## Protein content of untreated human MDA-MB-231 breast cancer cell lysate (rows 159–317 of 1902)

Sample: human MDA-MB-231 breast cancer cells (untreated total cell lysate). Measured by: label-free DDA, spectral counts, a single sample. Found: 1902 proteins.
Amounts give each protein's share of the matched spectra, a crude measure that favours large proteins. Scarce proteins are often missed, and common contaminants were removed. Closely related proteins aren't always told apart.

GDI2 (Rab GDP dissociation inhibitor beta): 0.11%; KRT7 (Keratin, type II cytoskeletal 7): 0.11%; CANX (Calnexin): 0.1%; DDB1 (DNA damage-binding protein 1): 0.1%; CAST (Calpastatin): 0.1%; RPL3 (Large ribosomal subunit protein uL3): 0.1%; COPB1 (Coatomer subunit beta): 0.1%; WDR1 (WD repeat-containing protein 1): 0.1%; HSPA9 (Stress-70 protein, mitochondrial): 0.1%; PFKP (ATP-dependent 6-phosphofructokinase, platelet type): 0.1%; MVP (Major vault protein): 0.1%; NPEPPS (Puromycin-sensitive aminopeptidase): 0.1%; ATP2A2 (Sarcoplasmic/endoplasmic reticulum calcium ATPase 2): 0.1%; AP2A1 (AP-2 complex subunit alpha-1): 0.1%; NCAPD2 (Condensin complex subunit 1): 0.1%; STMN1 (Stathmin): 0.1%; CORO1C (Coronin-1C): 0.1%.
NONO (Non-POU domain-containing octamer-binding protein): 0.1%; EEF1D (Elongation factor 1-delta): 0.1%; TPR (Nucleoprotein TPR): 0.1%; CAND1 (Cullin-associated NEDD8-dissociated protein 1): 0.1%; DHX15 (ATP-dependent RNA helicase DHX15): 0.1%; GARS1 (Glycine--tRNA ligase): 0.1%; HUWE1 (E3 ubiquitin-protein ligase HUWE1): 0.1%; HDLBP (Vigilin): 0.1%; PSMC2 (26S proteasome regulatory subunit 7): 0.1%; IMPDH2 (Inosine-5'-monophosphate dehydrogenase 2): 0.1%; IPO7 (Importin-7): 0.1%; RPL4 (Large ribosomal subunit protein uL4): 0.1%; RPS4X (Small ribosomal subunit protein eS4, X isoform): 0.1%; YARS1 (Tyrosine--tRNA ligase, cytoplasmic): 0.1%; PARP1 (Poly [ADP-ribose] polymerase 1): 0.1%; LMO7 (LIM domain only protein 7): 0.1%; G6PD (Glucose-6-phosphate 1-dehydrogenase): 0.096%.
NIBAN2 (Protein Niban 2): 0.096%; HNRNPC (Heterogeneous nuclear ribonucleoproteins C1/C2): 0.096%; QARS1 (Glutamine--tRNA ligase): 0.092%; RPS3 (Small ribosomal subunit protein uS3): 0.092%; HK2 (Hexokinase-2): 0.092%; TGM2 (Protein-glutamine gamma-glutamyltransferase 2): 0.092%; NAP1L1 (Nucleosome assembly protein 1-like 1): 0.092%; SEC23A (Protein transport protein Sec23A): 0.092%; HSD17B4 (Peroxisomal multifunctional enzyme type 2): 0.092%; EIF4G2 (Eukaryotic translation initiation factor 4 gamma 2): 0.092%; CCT4 (T-complex protein 1 subunit delta): 0.092%; ESYT1 (Extended synaptotagmin-1): 0.092%; ITGB1 (Integrin beta-1): 0.092%; CKAP4 (Cytoskeleton-associated protein 4): 0.092%; HMGB1 (High mobility group protein B1): 0.092%; PA2G4 (Proliferation-associated protein 2G4): 0.092%; TUFM (Elongation factor Tu, mitochondrial): 0.092%.
ITGA6 (Integrin alpha-6): 0.092%; UPF1 (Regulator of nonsense transcripts 1): 0.087%; RPS7 (Small ribosomal subunit protein eS7): 0.087%; CKAP5 (Cytoskeleton-associated protein 5): 0.087%; SEC24C (Protein transport protein Sec24C): 0.087%; USP5 (Ubiquitin carboxyl-terminal hydrolase 5): 0.087%; DNM2 (Dynamin-2): 0.087%; DIAPH1 (Protein diaphanous homolog 1): 0.087%; AHCY (Adenosylhomocysteinase): 0.087%; EIF3L (Eukaryotic translation initiation factor 3 subunit L): 0.087%; PRDX6 (Peroxiredoxin-6): 0.087%; ACADVL (Very long-chain specific acyl-CoA dehydrogenase, mitochondrial): 0.087%; ZNF185 (Zinc finger protein 185): 0.087%; LAP3 (Cytosol aminopeptidase): 0.087%; PGM1 (Phosphoglucomutase-1): 0.087%; RACK1 (Small ribosomal subunit protein RACK1): 0.087%; CAP1 (Adenylyl cyclase-associated protein 1): 0.087%.
EIF4A3 (Eukaryotic initiation factor 4A-III): 0.087%; MYBBP1A (Myb-binding protein 1A): 0.087%; DDX21 (Nucleolar RNA helicase 2): 0.087%; HNRNPD (Heterogeneous nuclear ribonucleoprotein D0): 0.087%; ILF2 (Interleukin enhancer-binding factor 2): 0.087%; HNRNPL (Heterogeneous nuclear ribonucleoprotein L): 0.087%; EIF3B (Eukaryotic translation initiation factor 3 subunit B): 0.087%; NT5E (5'-nucleotidase): 0.087%; EHD1 (EH domain-containing protein 1): 0.087%; EGFR (Epidermal growth factor receptor): 0.087%; DDX39A (ATP-dependent RNA helicase DDX39A): 0.083%; SERPINH1 (Serpin H1): 0.083%; PRDX2 (Peroxiredoxin-2): 0.083%; PPP1CA (Serine/threonine-protein phosphatase PP1-alpha catalytic subunit): 0.083%; OGDH (2-oxoglutarate dehydrogenase complex component E1): 0.083%; RBMX (RNA-binding motif protein, X chromosome): 0.083%; RPN1 (Dolichyl-diphosphooligosaccharide--protein glycosyltransferase subunit 1): 0.083%.
S100A11 (Protein S100-A11): 0.083%; EIF3E (Eukaryotic translation initiation factor 3 subunit E): 0.083%; HNRNPR (Heterogeneous nuclear ribonucleoprotein R): 0.083%; PSMC6 (26S proteasome regulatory subunit 10B): 0.083%; MARS1 (Methionine--tRNA ligase, cytoplasmic): 0.083%; PC (Pyruvate carboxylase, mitochondrial): 0.083%; PSMC3 (26S proteasome regulatory subunit 6A): 0.083%; CAD (Multifunctional protein CAD): 0.083%; SHMT2 (Serine hydroxymethyltransferase, mitochondrial): 0.083%; RARS1 (Arginine--tRNA ligase, cytoplasmic): 0.083%; SF3B3 (Splicing factor 3B subunit 3): 0.083%; ARCN1 (Coatomer subunit delta): 0.083%; GLUD1 (Glutamate dehydrogenase 1, mitochondrial): 0.083%; MYO1C (Unconventional myosin-Ic): 0.083%; RNH1 (Ribonuclease inhibitor): 0.083%; SLC3A2 (Amino acid transporter heavy chain SLC3A2): 0.083%; TRIM28 (Transcription intermediary factor 1-beta): 0.083%.
LDHB (L-lactate dehydrogenase B chain): 0.079%; NOP56 (Nucleolar protein 56): 0.079%; PSMC1 (26S proteasome regulatory subunit 4): 0.079%; CCT6A (T-complex protein 1 subunit zeta): 0.079%; SMC3 (Structural maintenance of chromosomes protein 3): 0.079%; PSMA1 (Proteasome subunit alpha type-1): 0.079%; S100A4 (Protein S100-A4): 0.079%; GART (Trifunctional purine biosynthetic protein adenosine-3): 0.079%; MCM3 (DNA replication licensing factor MCM3): 0.079%; ERO1A (ERO1-like protein alpha): 0.079%; SF3B2 (Splicing factor 3B subunit 2): 0.079%; SSRP1 (FACT complex subunit SSRP1): 0.079%; CTNNA1 (Catenin alpha-1): 0.079%; ACTR3 (Actin-related protein 3): 0.079%; CAPNS1 (Calpain small subunit 1): 0.075%; MDH2 (Malate dehydrogenase, mitochondrial): 0.075%; RPN2 (Dolichyl-diphosphooligosaccharide--protein glycosyltransferase subunit 2): 0.075%.
DDX3X (ATP-dependent RNA helicase DDX3X): 0.075%; RPS27A (Ubiquitin-ribosomal protein eS31 fusion protein): 0.075%; ACO1 (Cytoplasmic aconitate hydratase): 0.075%; TUBA1C (Tubulin alpha-1C chain): 0.075%; ACSL3 (Fatty acid CoA ligase Acsl3): 0.075%; FAM120A (Constitutive coactivator of PPAR-gamma-like protein 1): 0.075%; ECPAS (Proteasome adapter and scaffold protein ECM29): 0.075%; HNRNPUL2 (Heterogeneous nuclear ribonucleoprotein U-like protein 2): 0.075%; PPP2R5D (Serine/threonine-protein phosphatase 2A 56 kDa regulatory subunit delta isoform): 0.075%; DCTN1 (Dynactin subunit 1): 0.075%; PSME2 (Proteasome activator complex subunit 2): 0.075%; TOP2A (DNA topoisomerase 2-alpha): 0.075%; TOP1 (DNA topoisomerase 1): 0.075%; HADHA (Trifunctional enzyme subunit alpha, mitochondrial): 0.075%; RPL7 (Large ribosomal subunit protein uL30): 0.075%; UBAP2L (Ubiquitin-associated protein 2-like): 0.075%; PLIN3 (Perilipin-3): 0.075%.
S100A6 (Protein S100-A6): 0.071%; LMNB2 (Lamin-B2): 0.071%; RPLP0 (Large ribosomal subunit protein uL10): 0.071%; VASP (Vasodilator-stimulated phosphoprotein): 0.071%; HNRNPF (Heterogeneous nuclear ribonucleoprotein F): 0.071%; SMC2 (Structural maintenance of chromosomes protein 2): 0.071%; PSMD3 (26S proteasome non-ATPase regulatory subunit 3): 0.071%; SLK (STE20-like serine/threonine-protein kinase): 0.071%; EIF3C (Eukaryotic translation initiation factor 3 subunit C): 0.071%; PCBP1 (Poly(rC)-binding protein 1): 0.071%; SERBP1 (SERPINE1 mRNA-binding protein 1): 0.071%; CACYBP (Calcyclin-binding protein): 0.071%; FKBP4 (Peptidyl-prolyl cis-trans isomerase FKBP4): 0.071%; GBE1 (1,4-alpha-glucan-branching enzyme): 0.071%; EIF2S3 (Eukaryotic translation initiation factor 2 subunit 3): 0.071%; LTA4H (Leukotriene A-4 hydrolase): 0.071%; CTNND1 (Catenin delta-1): 0.071%.
HNRNPUL1 (Heterogeneous nuclear ribonucleoprotein U-like protein 1): 0.071%; TFRC (Transferrin receptor protein 1): 0.071%; GFPT1 (Glutamine--fructose-6-phosphate aminotransferase [isomerizing] 1): 0.071%; ITGA3 (Integrin alpha-3): 0.071%; GSN (Gelsolin): 0.071%; SYNCRIP (Heterogeneous nuclear ribonucleoprotein Q): 0.071%.